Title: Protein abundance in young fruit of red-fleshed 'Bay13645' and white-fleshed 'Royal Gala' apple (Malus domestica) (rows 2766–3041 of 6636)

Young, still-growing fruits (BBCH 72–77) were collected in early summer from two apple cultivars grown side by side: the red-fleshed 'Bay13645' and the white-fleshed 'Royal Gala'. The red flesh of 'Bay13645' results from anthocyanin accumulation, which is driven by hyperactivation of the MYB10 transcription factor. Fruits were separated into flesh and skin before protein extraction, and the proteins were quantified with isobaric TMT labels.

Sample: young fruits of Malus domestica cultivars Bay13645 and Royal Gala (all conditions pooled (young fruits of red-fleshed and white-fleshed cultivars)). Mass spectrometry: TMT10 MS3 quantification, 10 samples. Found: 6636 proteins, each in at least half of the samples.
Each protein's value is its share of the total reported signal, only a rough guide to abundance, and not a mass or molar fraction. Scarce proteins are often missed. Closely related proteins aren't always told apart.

2766. DVH24_035398 – Protein kinase domain-containing protein [A0A498J919]: 42 ppm
2767. EIF6 – Eukaryotic translation initiation factor 6 [A0A498IQ43]: 42 ppm
2768. DVH24_017205 – Mediator of RNA polymerase II transcription subunit 16 [A0A498IWJ7]: 42 ppm
2769. DVH24_025506 – type I protein arginine methyltransferase [A0A498HQY4]: 42 ppm
2770. DVH24_008313 – Metal-dependent protein hydrolase [A0A498JPN0]: 42 ppm
2771. DVH24_007703 – glutamine synthetase [A0A498HM34]: 42 ppm
2772. DVH24_031017 – Lumazine-binding domain-containing protein [A0A498HEH1]: 42 ppm
2773. DVH24_008312 – HpcH/HpaI aldolase/citrate lyase domain-containing protein [A0A498JQE9]: 42 ppm
2774. DVH24_010308 – asparagine--tRNA ligase [A0A498JVK7]: 42 ppm
2775. rps16 – 30S ribosomal protein S16, chloroplastic [A0A7U3K6I4]: 42 ppm
2776. DVH24_031315 – DNA/RNA-binding protein Alba-like domain-containing protein [A0A498HGH8]: 42 ppm
2777. DVH24_040825 – AP-1 complex subunit gamma [A0A498I7G1]: 42 ppm
2778. DVH24_029925 – Dolichyl-diphosphooligosaccharide--protein glycosyltransferase 48 kDa subunit [A0A498HYH7]: 42 ppm
2779. DVH24_019023 – Beta-glucosidase [A0A498I2A3]: 42 ppm
2780. DVH24_024792 – Fibrillarin [A0A498JHD8]: 42 ppm
2781. DVH24_016169 – Sm domain-containing protein [A0A498JKD8]: 42 ppm
2782. DVH24_011830 – C2 domain-containing protein [A0A498JWE6]: 42 ppm
2783. DVH24_017013 – Fe2OG dioxygenase domain-containing protein [A0A498IRS1]: 42 ppm
2784. SPL13 – SBP-box transcription factor [V9Q3Y7]: 42 ppm
2785. DVH24_025472 – sucrose synthase [A0A498HS47]: 42 ppm
2786. DVH24_035150 – Uncharacterized protein [A0A498J5A8]: 42 ppm
2787. COQ6 – Ubiquinone biosynthesis monooxygenase COQ6, mitochondrial [A0A498JQX8]: 42 ppm
2788. DVH24_019244 – Peptidase M20 dimerisation domain-containing protein [A0A498HY88]: 42 ppm
2789. DVH24_036406 – 50S ribosomal protein L17, chloroplastic [A0A498IIW1]: 42 ppm
2790. DVH24_026169 – BSD domain-containing protein [A0A498KP10]: 42 ppm
2791. DVH24_016906 – phosphoribosylglycinamide formyltransferase 1 [A0A498IWM6]: 42 ppm
2792. DVH24_010060 – Chromo domain-containing protein [A0A498JRD4]: 41 ppm
2793. DVH24_036502 – INO80 complex subunit B-like conserved region domain-containing protein [A0A498IL21]: 41 ppm
2794. DVH24_035761 – Haloacid dehalogenase-like hydrolase domain-containing protein Sgpp [A0A498JT51]: 41 ppm
2795. DVH24_018192 – NADH:flavin oxidoreductase/NADH oxidase N-terminal domain-containing protein [A0A498KCT3]: 41 ppm
2796. DVH24_008870 – Uncharacterized protein [A0A498JMU9]: 41 ppm
2797. DVH24_030215 – Branched-chain-amino-acid aminotransferase [A0A498HZE9]: 41 ppm
2798. DVH24_017123 – NADH:ubiquinone reductase (non-electrogenic) [A0A498IS33]: 41 ppm
2799. DVH24_034557 – Uncharacterized protein [A0A498IZH4]: 41 ppm
2800. DVH24_021376 – Gnk2-homologous domain-containing protein [A0A498K0Y7]: 41 ppm
2801. DVH24_038929 – alpha-L-fucosidase [A0A498KFX3]: 41 ppm
2802. psaC – Photosystem I iron-sulfur center [A0A223A9W4]: 41 ppm
2803. DVH24_029773 – Ferulate 5-hydroxylase [A0A498HYJ7]: 41 ppm
2804. DVH24_001812 – Enoyl-CoA delta isomerase 2, peroxisomal-like [A0A498I7Y9]: 41 ppm
2805. DVH24_034031 – Protein kinase domain-containing protein [A0A498KSI8]: 41 ppm
2806. DVH24_004054 – Calponin-homology (CH) domain-containing protein [A0A498KD43]: 41 ppm
2807. PYL7 – ABA receptor [A0A1L2YXQ9]: 41 ppm
2808. DVH24_022896 – Lipoyl-binding domain-containing protein [A0A498KSU6]: 41 ppm
2809. DVH24_020528 – BRISC and BRCA1-A complex member 1 [A0A498J9K4]: 41 ppm
2810. DVH24_020154 – TIR domain-containing protein [A0A498JCM9]: 41 ppm
2811. DVH24_041876 – RING-type domain-containing protein [A0A498INJ3]: 41 ppm
2812. DVH24_039618 – Sugar phosphate transporter domain-containing protein [A0A498I6S5]: 41 ppm
2813. DVH24_007258 – Band 7 domain-containing protein [A0A498HJC6]: 41 ppm
2814. DVH24_038405 – peroxidase [A0A498K9E1]: 41 ppm
2815. DVH24_011349 – SH3 domain-containing protein [A0A498JZ76]: 41 ppm
2816. DVH24_039211 – Uncharacterized protein [A0A498KC45]: 41 ppm
2817. DVH24_000670 – Activator of Hsp90 ATPase AHSA1-like N-terminal domain-containing protein [A0A498JYW5]: 41 ppm
2818. DVH24_038032 – RNA helicase [A0A498K8K7]: 41 ppm
2819. DVH24_006550 – Essential protein Yae1 N-terminal domain-containing protein [A0A498KIQ8]: 40 ppm
2820. DVH24_005567 – Expp1 protein [A0A498IMB0]: 40 ppm
2821. DVH24_040805 – Uncharacterized protein [A0A498I7E0]: 40 ppm
2822. DVH24_006488 – START domain-containing protein [A0A498KCU4]: 40 ppm
2823. DVH24_020121 – AP-2 complex subunit sigma [A0A498J613]: 40 ppm
2824. DVH24_007437 – cysteine--tRNA ligase [A0A498HLY7]: 40 ppm
2825. WHY3 – WHY domain class transcription factor [D9ZJE7]: 40 ppm
2826. GCP2 – Glycoprotease 2 [A0A498HIU8]: 40 ppm
2827. DVH24_035935 – SHSP domain-containing protein [A0A498JQS5]: 40 ppm
2828. DVH24_027530 – Transmembrane 9 superfamily member [A0A498HEA2]: 40 ppm
2829. DVH24_031913 – Starch synthase catalytic domain-containing protein [A0A498J309]: 40 ppm
2830. DVH24_008854 – Uncharacterized protein [A0A498JL99]: 40 ppm
2831. DVH24_032801 – Beta-glucosidase [A0A498IR29]: 40 ppm
2832. DVH24_028626 – CP-type G domain-containing protein [A0A498IV45]: 40 ppm
2833. DVH24_036001 – proline--tRNA ligase [A0A498JTU3]: 40 ppm
2834. DVH24_024607 – Protein EXORDIUM-like 3 [A0A498JM80]: 40 ppm
2835. DVH24_025473 – Acyl-CoA dehydrogenase IBR3 [A0A498HPX8]: 40 ppm
2836. DVH24_037904 – HMA domain-containing protein [A0A498JYN3]: 40 ppm
2837. DVH24_033935 – Uncharacterized protein [A0A498KNG3]: 40 ppm
2838. DVH24_017287 – Homeobox domain-containing protein [A0A498IVT4]: 40 ppm
2839. DVH24_012921 – 50S ribosomal protein L31 [A0A498HUQ8]: 40 ppm
2840. DVH24_027776 – Uncharacterized protein [A0A498H9G2]: 40 ppm
2841. DVH24_008697 – FKBP12-interacting protein of 37 kDa [A0A498JQP0]: 40 ppm
2842. DVH24_024005 – DUF155 domain-containing protein [A0A498JLY4]: 40 ppm
2843. DVH24_022212 – Uncharacterized protein [A0A498IUF0]: 40 ppm
2844. DVH24_041162 – Nucleotide exchange factor Fes1 domain-containing protein [A0A498ID70]: 40 ppm
2845. DVH24_001985 – NADH dehydrogenase [ubiquinone] 1 alpha subcomplex subunit 13 [A0A498I904]: 40 ppm
2846. DVH24_035366 – Uncharacterized protein [A0A498J9T1]: 40 ppm
2847. DVH24_003127 – Phytocyanin domain-containing protein [A0A498K485]: 40 ppm
2848. DVH24_018623 – Gnk2-homologous domain-containing protein [A0A498HID3]: 40 ppm
2849. DVH24_040271 – acid phosphatase [A0A498IA85]: 40 ppm
2850. DVH24_030334 – UDP-arabinopyranose mutase [A0A498K989]: 40 ppm
2851. DVH24_010080 – Protein kinase domain-containing protein [A0A498JRF2]: 40 ppm
2852. DVH24_031859 – type II protein arginine methyltransferase [A0A498J6P2]: 40 ppm
2853. DVH24_006018 – Mitogen-activated protein kinase [A0A498INR6]: 40 ppm
2854. DVH24_020142 – Galactose oxidase-like Early set domain-containing protein [A0A498J5T2]: 40 ppm
2855. DVH24_014197 – 3-methyl-2-oxobutanoate hydroxymethyltransferase [A0A498JJX4]: 40 ppm
2856. DVH24_035194 – Phytocyanin domain-containing protein [A0A498J4K6]: 40 ppm
2857. DVH24_018434 – Fe2OG dioxygenase domain-containing protein [A0A498KL86]: 39 ppm
2858. DVH24_015300 – Cysteine synthase [A0A498K349]: 39 ppm
2859. DVH24_027017 – C2 domain-containing protein [A0A498IKM7]: 39 ppm
2860. DVH24_008873 – malate dehydrogenase [A0A498JKB1]: 39 ppm
2861. DVH24_013596 – Vesicle-associated membrane protein 727 [A0A498JC02]: 39 ppm
2862. DVH24_021422 – J domain-containing protein [A0A498JW53]: 39 ppm
2863. DVH24_032027 – RRM domain-containing protein [A0A498J2G9]: 39 ppm
2864. DVH24_013274 – Alpha/beta hydrolase fold-3 domain-containing protein [A0A498HGE1]: 39 ppm
2865. DVH24_020434 – Uncharacterized protein [A0A498JDF1]: 39 ppm
2866. DVH24_029515 – MOB kinase activator-like 1A [A0A498HXB7]: 39 ppm
2867. DVH24_030099 – Protein RER1 [A0A498HUV2]: 39 ppm
2868. DVH24_013251 – DUF3700 domain-containing protein [A0A498HLV1]: 39 ppm
2869. DVH24_007001 – protein-disulfide reductase [A0A498HJR7]: 39 ppm
2870. DVH24_016377 – thiamine phosphate synthase [A0A498HVM0]: 39 ppm
2871. DVH24_021955 – 50S ribosomal protein L20 [A0A498IYB1]: 39 ppm
2872. DVH24_037900 – CG-1 domain-containing protein [A0A498K4W3]: 39 ppm
2873. DVH24_011296 – alpha-1,2-Mannosidase [A0A498K0U1]: 39 ppm
2874. DVH24_041221 – ATP citrate synthase [A0A498IDA4]: 39 ppm
2875. DVH24_021571 – BAT2 N-terminal domain-containing protein [A0A498JV51]: 39 ppm
2876. DVH24_041099 – Acyl-coenzyme A oxidase [A0A498ICT1]: 39 ppm
2877. DVH24_015012 – RNA helicase [A0A498K7P9]: 39 ppm
2878. DVH24_003864 – RRM domain-containing protein [A0A498KCK5]: 39 ppm
2879. DVH24_031127 – Ubiquitin receptor RAD23 [A0A498HER4]: 39 ppm
2880. DVH24_026325 – peptidylprolyl isomerase [A0A498KG85]: 39 ppm
2881. DVH24_017522 – CSC1-like protein ERD4 [A0A498IT80]: 39 ppm
2882. DVH24_006612 – NAD-dependent epimerase/dehydratase domain-containing protein [A0A498KHX9]: 39 ppm
2883. DVH24_019796 – L-2-hydroxyglutarate dehydrogenase, mitochondrial [A0A498HZ71]: 39 ppm
2884. DVH24_023486 – J domain-containing protein [A0A498I4T9]: 39 ppm
2885. DVH24_038020 – glucan endo-1,3-beta-D-glucosidase [A0A498K8N8]: 39 ppm
2886. DVH24_038998 – MORN repeat-containing protein [A0A498KEA4]: 38 ppm
2887. DVH24_001936 – Gnk2-homologous domain-containing protein [A0A498I3Q6]: 38 ppm
2888. DVH24_020393 – MI domain-containing protein [A0A498J7A2]: 38 ppm
2889. DVH24_031151 – Uncharacterized protein [A0A498HBI7]: 38 ppm
2890. DVH24_040667 – GOLD domain-containing protein [A0A498I8P9]: 38 ppm
2891. DVH24_034170 – Protein transport protein SEC23 [A0A498ICT4]: 38 ppm
2892. DVH24_040233 – Protein kinase domain-containing protein [A0A498I6M2]: 38 ppm
2893. DVH24_014007 – Elongation factor G, mitochondrial [A0A498JJF0]: 38 ppm
2894. DVH24_008942 – phosphoserine phosphatase [A0A498JL27]: 38 ppm
2895. DVH24_010671 – Signal recognition particle 9 kDa protein [A0A498IWJ8]: 38 ppm
2896. DVH24_030276 – Omega-hydroxypalmitate O-feruloyl transferase [A0A498K4X2]: 38 ppm
2897. DVH24_027144 – Elongation factor Tu [A0A498IQ37]: 38 ppm
2898. DVH24_026609 – Protein DEFECTIVE IN EXINE FORMATION 1 [A0A498K1N6]: 38 ppm
2899. DVH24_042542 – PORR domain-containing protein [A0A498JAN1]: 38 ppm
2900. DVH24_016833 – Annexin [A0A498HXU8]: 38 ppm
2901. DVH24_022169 – Uncharacterized protein [A0A498IUF4]: 38 ppm
2902. DVH24_019003 – Glutamate dehydrogenase [A0A498I284]: 38 ppm
2903. DVH24_041680 – E1 ubiquitin-activating enzyme [A0A498ISM9]: 38 ppm
2904. DVH24_025279 – Signal recognition particle 19 kDa protein [A0A498HJT4]: 38 ppm
2905. DVH24_018986 – Ricin B lectin domain-containing protein [A0A498HWV6]: 38 ppm
2906. DVH24_013763 – EF-hand domain-containing protein [A0A498JED8]: 38 ppm
2907. DVH24_010361 – Hexosyltransferase [A0A498JSL2]: 38 ppm
2908. DVH24_020088 – Enoyl reductase (ER) domain-containing protein [A0A498J8C4]: 38 ppm
2909. DVH24_039219 – Uncharacterized protein [A0A498KGQ1]: 38 ppm
2910. DVH24_037467 – V-type proton ATPase subunit C [A0A498HL74]: 38 ppm
2911. DVH24_017451 – Chlorophyll a-b binding protein, chloroplastic [A0A498ISH0]: 38 ppm
2912. DVH24_038931 – Uncharacterized protein [A0A498KBB9]: 38 ppm
2913. DVH24_012202 – t-SNARE coiled-coil homology domain-containing protein [A0A498HLY8]: 38 ppm
2914. DVH24_011756 – Malonyl-CoA decarboxylase C-terminal domain-containing protein [A0A498K2A6]: 38 ppm
2915. DVH24_008570 – PCI domain-containing protein [A0A498JKH6]: 37 ppm
2916. DVH24_028271 – Diacylglycerol kinase [A0A498HCW4]: 37 ppm
2917. DVH24_034192 – beta-galactosidase [A0A498IAJ1]: 37 ppm
2918. DVH24_042099 – Serine/threonine-protein phosphatase [A0A498IVH1]: 37 ppm
2919. DVH24_003778 – Proteasome component Ecm29 N-terminal domain-containing protein [A0A498K6W1]: 37 ppm
2920. DVH24_006975 – Uncharacterized protein [A0A498IAB9]: 37 ppm
2921. DVH24_030664 – chloroplast protein-transporting ATPase [A0A498HGS3]: 37 ppm
2922. DVH24_036289 – ATP-grasp domain-containing protein [A0A498IE77]: 37 ppm
2923. DVH24_021415 – Histidinol-phosphatase [A0A498K020]: 37 ppm
2924. DVH24_033181 – UDP-glucose:glycoprotein glucosyltransferase [A0A498JBS1]: 37 ppm
2925. DVH24_036717 – Peptidase A1 domain-containing protein [A0A498IG78]: 37 ppm
2926. DVH24_021316 – Serine hydroxymethyltransferase [A0A498HRR2]: 37 ppm
2927. DVH24_020050 – 4-coumarate--CoA ligase [A0A498J8J4]: 37 ppm
2928. DVH24_018867 – Subtilisin-like protease [A0A498HNN9]: 37 ppm
2929. DVH24_041759 – Nardilysin-like [A0A498IUA6]: 37 ppm
2930. DVH24_035162 – Tr-type G domain-containing protein [A0A498J467]: 37 ppm
2931. DVH24_039713 – Protein-L-isoaspartate O-methyltransferase [A0A498I699]: 37 ppm
2932. DVH24_026264 – Uncharacterized protein [A0A498KHF2]: 37 ppm
2933. DVH24_038598 – NAD(P)-binding domain-containing protein [A0A498KD82]: 37 ppm
2934. DVH24_026231 – RING-type E3 ubiquitin transferase [A0A498KN26]: 37 ppm
2935. DHN6 – Dehydrin 6 [J9Q0P7]: 37 ppm
2936. DVH24_008181 – V-type proton ATPase subunit E [A0A498JQZ7]: 37 ppm
2937. DVH24_042584 – Glycosyl hydrolase family 13 catalytic domain-containing protein [A0A498JBF0]: 37 ppm
2938. DVH24_021685 – Leucine-rich repeat-containing N-terminal plant-type domain-containing protein [A0A498K0Q9]: 37 ppm
2939. DVH24_001056 – Calreticulin [A0A498K667]: 37 ppm
2940. DVH24_032545 – Endoplasmic reticulum vesicle transporter C-terminal domain-containing protein [A0A498J3L8]: 37 ppm
2941. DVH24_006178 – Protein kinase domain-containing protein [A0A498IJC3]: 37 ppm
2942. DVH24_033658 – ATP citrate synthase [A0A498HN15]: 37 ppm
2943. DVH24_032244 – Uncharacterized protein [A0A498J5F9]: 37 ppm
2944. DVH24_022669 – Iron-binding zinc finger CDGSH type domain-containing protein [A0A498KS60]: 36 ppm
2945. DVH24_001931 – Pre-mRNA-processing factor 19 [A0A498IBB5]: 36 ppm
2946. DVH24_040445 – Glutaminyl-tRNA synthetase [A0A498I6D0]: 36 ppm
2947. DVH24_022535 – Cytochrome P450 [A0A498KMK2]: 36 ppm
2948. DVH24_010378 – SAM domain-containing protein [A0A498JVQ9]: 36 ppm
2949. DVH24_025337 – Desiccation-related protein PCC13-62 [A0A498HK34]: 36 ppm
2950. DVH24_006757 – Beta-hexosaminidase [A0A498KAY2]: 36 ppm
2951. DVH24_031938 – Pectinesterase [A0A498J860]: 36 ppm
2952. DVH24_009945 – Dirigent protein [A0A498JQA4]: 36 ppm
2953. DVH24_023976 – Alpha-taxilin [A0A498JKZ5]: 36 ppm
2954. DVH24_025172 – Carboxypeptidase [A0A498HR92]: 36 ppm
2955. DVH24_038964 – Uncharacterized protein [A0A498K8T7]: 36 ppm
2956. DVH24_029836 – Uncharacterized protein [A0A498HZR1]: 36 ppm
2957. CAS2 – L-3-cyanoalanine synthase 2, mitochondrial [Q1KLZ1]: 36 ppm
2958. DVH24_004410 – TOG domain-containing protein [A0A498IAP4]: 36 ppm
2959. DVH24_001920 – RRM domain-containing protein [A0A498I874]: 36 ppm
2960. DVH24_005145 – Uncharacterized protein [A0A498IIB7]: 36 ppm
2961. DVH24_011274 – FMN hydroxy acid dehydrogenase domain-containing protein [A0A498JST5]: 36 ppm
2962. DVH24_032511 – O-fucosyltransferase family protein [A0A498J7I9]: 36 ppm
2963. DVH24_022303 – PWWP domain-containing protein [A0A498KJ02]: 36 ppm
2964. DVH24_025785 – Protein transport protein SEC23 [A0A498KES0]: 36 ppm
2965. DVH24_014587 – Malic enzyme [A0A498KLG6]: 36 ppm
2966. DVH24_023398 – Uncharacterized protein [A0A498I4K7]: 36 ppm
2967. DVH24_007568 – ENTH domain-containing protein [A0A498HK84]: 36 ppm
2968. DVH24_031732 – RRM domain-containing protein [A0A498J3Y9]: 36 ppm
2969. DVH24_010484 – S-(hydroxymethyl)glutathione dehydrogenase [A0A498JQD7]: 36 ppm
2970. DVH24_011029 – Protein kinase domain-containing protein [A0A498JY47]: 36 ppm
2971. DVH24_031479 – VHS domain-containing protein [A0A498HCF9]: 36 ppm
2972. DVH24_003503 – NAD(P)H dehydrogenase (quinone) [A0A498ILI2]: 36 ppm
2973. DVH24_033436 – Phosphoglycerate mutase-like protein 1 [A0A498JAQ4]: 36 ppm
2974. rps18 – Small ribosomal subunit protein bS18c [A0A7U3HYR7]: 36 ppm
2975. DVH24_019549 – 1-acylglycerol-3-phosphate O-acyltransferase [A0A498I5B3]: 35 ppm
2976. DVH24_036918 – 4-hydroxy-4-methyl-2-oxoglutarate aldolase [A0A498IKK5]: 35 ppm
2977. DVH24_001137 – Protein kinase domain-containing protein [A0A498K5G2]: 35 ppm
2978. DVH24_020589 – NADH dehydrogenase [ubiquinone] iron-sulfur protein 4, mitochondrial [A0A498J8U9]: 35 ppm
2979. DVH24_022323 – SAM domain-containing protein [A0A498KJ22]: 35 ppm
2980. DVH24_000269 – Malic enzyme [A0A498IZG2]: 35 ppm
2981. DVH24_001108 – (S)-ureidoglycine aminohydrolase cupin domain-containing protein [A0A498K3I8]: 35 ppm
2982. DVH24_035071 – Argininosuccinate lyase [A0A498IEK7]: 35 ppm
2983. DVH24_014010 – 3-hydroxyisobutyryl-CoA hydrolase [A0A498JHB1]: 35 ppm
2984. DVH24_009622 – DUF3456 domain-containing protein [A0A498JMK4]: 35 ppm
2985. DVH24_017583 – Mitogen-activated protein kinase [A0A498KDR1]: 35 ppm
2986. DVH24_017257 – Malectin-like domain-containing protein [A0A498IVQ3]: 35 ppm
2987. DVH24_026149 – Methyltransferase type 11 domain-containing protein [A0A498KNY7]: 35 ppm
2988. DVH24_034160 – Coatomer subunit beta [A0A498ICS7]: 35 ppm
2989. DVH24_027425 – Phosphofructokinase domain-containing protein [A0A498HCY6]: 35 ppm
2990. DVH24_012624 – K Homology domain-containing protein [A0A498HQC3]: 35 ppm
2991. DVH24_034864 – 40S ribosomal protein S17 [A0A498IJK8]: 35 ppm
2992. DVH24_005969 – Thioredoxin domain-containing protein [A0A498IK35]: 35 ppm
2993. DVH24_033456 – rhamnogalacturonan endolyase [A0A498JAS2]: 35 ppm
2994. DVH24_025607 – Glutamine synthetase [A0A498HKU2]: 35 ppm
2995. DVH24_036339 – Translation elongation factor P/YeiP central domain-containing protein [A0A498IEI5]: 35 ppm
2996. DVH24_008013 – Tryptophan synthase beta chain-like PALP domain-containing protein [A0A498JNV6]: 35 ppm
2997. DVH24_039490 – BolA-like protein [A0A498I2W8]: 35 ppm
2998. DVH24_042563 – Phospho-2-dehydro-3-deoxyheptonate aldolase [A0A498JAF2]: 35 ppm
2999. DVH24_007717 – Protein kinase domain-containing protein [A0A498HMS4]: 35 ppm
3000. DVH24_023926 – Anion-transporting ATPase-like domain-containing protein [A0A498JKT9]: 35 ppm
3001. DVH24_037465 – Aminotransferase class I/classII large domain-containing protein [A0A498HKK8]: 35 ppm
3002. DVH24_006174 – Glycosyltransferase [A0A498IED1]: 35 ppm
3003. DVH24_016156 – PsbP C-terminal domain-containing protein [A0A498JE12]: 35 ppm
3004. DVH24_014953 – Malectin-like domain-containing protein [A0A498K5R2]: 35 ppm
3005. DVH24_003773 – GHMP kinase N-terminal domain-containing protein [A0A498K6E9]: 35 ppm
3006. DVH24_005978 – AB hydrolase-1 domain-containing protein [A0A498INM1]: 35 ppm
3007. DVH24_033031 – AAA+ ATPase domain-containing protein [A0A498IRP8]: 34 ppm
3008. DVH24_040246 – UBX domain-containing protein [A0A498I886]: 34 ppm
3009. DVH24_041782 – non-specific serine/threonine protein kinase [A0A498IS44]: 34 ppm
3010. DVH24_024785 – Sec-independent protein translocase protein TATB, chloroplastic [A0A498JP39]: 34 ppm
3011. DVH24_032257 – UspA domain-containing protein [A0A498J348]: 34 ppm
3012. DVH24_039123 – RuvB-like helicase [A0A498K995]: 34 ppm
3013. DVH24_004821 – non-reducing end alpha-L-arabinofuranosidase [A0A498IG03]: 34 ppm
3014. DVH24_029522 – Tubulin--tyrosine ligase-like protein 12 [A0A498I069]: 34 ppm
3015. DVH24_014230 – Protein kinase domain-containing protein [A0A498JI41]: 34 ppm
3016. DVH24_027116 – Small nuclear ribonucleoprotein Sm D1 [A0A498IQ74]: 34 ppm
3017. DVH24_030864 – AAA+ ATPase domain-containing protein [A0A498HHD2]: 34 ppm
3018. DVH24_009941 – Eukaryotic translation initiation factor 4B3-like [A0A498JRE8]: 34 ppm
3019. DVH24_038275 – EF-hand domain-containing protein [A0A498K902]: 34 ppm
3020. DVH24_033446 – Serine hydroxymethyltransferase [A0A498JAR5]: 34 ppm
3021. DVH24_023704 – APO domain-containing protein [A0A498I2N8]: 34 ppm
3022. DVH24_017605 – SRP54-type proteins GTP-binding domain-containing protein [A0A498KJI7]: 34 ppm
3023. DVH24_037853 – Dihydrolipoamide acetyltransferase component of pyruvate dehydrogenase complex [A0A498K2Y9]: 34 ppm
3024. DVH24_033349 – MICOS complex subunit MIC10 [A0A498JF38]: 34 ppm
3025. DVH24_039546 – aminobutyraldehyde dehydrogenase [A0A498I664]: 34 ppm
3026. DVH24_001187 – Ubiquitin carboxyl-terminal hydrolase [A0A498K5J8]: 34 ppm
3027. DVH24_036908 – ABC transporter domain-containing protein [A0A498IKJ5]: 34 ppm
3028. DVH24_030849 – 50S ribosomal protein L1 [A0A498HAP1]: 34 ppm
3029. DVH24_011454 – Uncharacterized protein [A0A498JT99]: 34 ppm
3030. DVH24_042362 – UspA domain-containing protein [A0A498J4A6]: 34 ppm
3031. DVH24_027797 – Coatomer subunit beta [A0A498HA02]: 34 ppm
3032. DVH24_015282 – Uncharacterized protein [A0A498K8H1]: 34 ppm
3033. DVH24_023379 – Ultraviolet-B receptor UVR8 [A0A498KN60]: 34 ppm
3034. DVH24_029024 – Ribosomal protein S6 [A0A498HZG4]: 34 ppm
3035. DVH24_004083 – Mitochondrial pyruvate carrier [A0A498K7E5]: 34 ppm
3036. DVH24_033723 – Glycoside hydrolase family 5 domain-containing protein [A0A498HRD8]: 33 ppm
3037. DVH24_007993 – Short-chain dehydrogenase/reductase [A0A498JNR4]: 33 ppm
3038. DVH24_001462 – ABC transporter B family member 1 [A0A498K1P3]: 33 ppm
3039. DVH24_030331 – Eukaryotic translation initiation factor 3 subunit B [A0A498KAC8]: 33 ppm
3040. DVH24_028933 – Glycosyltransferase [A0A498HW31]: 33 ppm
3041. DVH24_037712 – 4-coumarate--CoA ligase [A0A498K1I8]: 33 ppm